== I79_012144 – GPI ethanolamine phosphate transferase 3, Cricetulus griseus ==

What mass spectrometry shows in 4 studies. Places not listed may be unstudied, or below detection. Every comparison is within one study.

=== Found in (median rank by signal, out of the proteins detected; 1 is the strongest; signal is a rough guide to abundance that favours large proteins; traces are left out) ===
* CHO-K1GS cells — #63 of 4700 (1 study)
* V79 cells — #85 of 2200 (1 study)

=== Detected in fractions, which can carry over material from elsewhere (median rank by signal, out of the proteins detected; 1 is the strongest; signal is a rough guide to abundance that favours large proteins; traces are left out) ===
* CHO cells, subcellular fractions pooled — #79 of 4600 (1 study)
* CHO cells, culture medium — #190 of 1400 (1 study)